## MRP7 – 54S ribosomal protein L2, mitochondrial in Candida albicans

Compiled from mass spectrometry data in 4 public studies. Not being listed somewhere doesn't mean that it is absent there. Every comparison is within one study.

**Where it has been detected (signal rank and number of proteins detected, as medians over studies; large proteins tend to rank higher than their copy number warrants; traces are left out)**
cultured cells: rank 620 of 3800 (2 studies, 610 to 640)
bone marrow-derived macrophages (Mus musculus with Candida albicans): rank 2100 of 9300 (1 study)

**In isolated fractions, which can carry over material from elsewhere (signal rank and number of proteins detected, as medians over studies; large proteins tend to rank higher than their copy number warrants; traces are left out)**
cultured cells, mitochondria: rank 200 of 2000 (1 study)

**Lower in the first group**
Candida albicans SC5314 cells | Lee medium vs YNB minimal medium | 2× (n=4)